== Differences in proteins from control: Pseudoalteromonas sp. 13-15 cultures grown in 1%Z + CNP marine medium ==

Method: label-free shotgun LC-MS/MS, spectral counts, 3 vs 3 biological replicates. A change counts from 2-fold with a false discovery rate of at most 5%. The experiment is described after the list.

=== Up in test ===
• HP1_6frm_9977:10936_fwd | 100x, 3/3 agree
• HP1_6frm_34930:36198_rev | 52x, 3/3 agree
• HP1_6frm_38083:39351_rev | 43x, 3/3 agree
• HP1_6frm_34482:35288_rev | 35x, 3/3 agree
• HP1_6frm_15934:20769_fwd | 12x, 3/3 agree
• ATS72_11340 – glutamine--fructose-6-phosphate transaminase (isomerizing) | 7.1x, 3/3 agree
• ATS72_00115 – chemotaxis protein CheR | 3.7x, 3/3 agree

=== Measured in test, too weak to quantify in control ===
• HP1_6frm_36887:38110_rev | 3/3 replicates
• HP1_6frm_43073:43582_rev | 3/3 replicates
• HP1_6frm_41366:41938_rev | 3/3 replicates
• HP1_6frm_34070:34498_rev | 3/3 replicates
• HP1_6frm_2377:4632_fwd | 3/3 replicates
• HP1_6frm_10933:11463_fwd | 3/3 replicates
• HP1_6frm_36116:36625_rev | 3/3 replicates

The two groups: PSA-HP1 infection vs uninfected, 0 min. Pseudoalteromonas sp. 13-15 was infected with PSA-HP1, a lytic T7-like podophage, at a multiplicity of about five. Uninfected cultures were handled in parallel. Samples were taken when the culture was diluted, 15 minutes after phage addition, and the phage's latent period is about 60 minutes.

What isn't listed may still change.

Almost all of the increases are phage-encoded proteins, named here by their coordinates in the phage genome. At this early stage these can include structural proteins delivered by the many infecting particles as well as newly made early proteins. Two host proteins also rise: glutamine--fructose-6-phosphate transaminase, which feeds cell-wall precursor synthesis, and the chemotaxis methyltransferase CheR.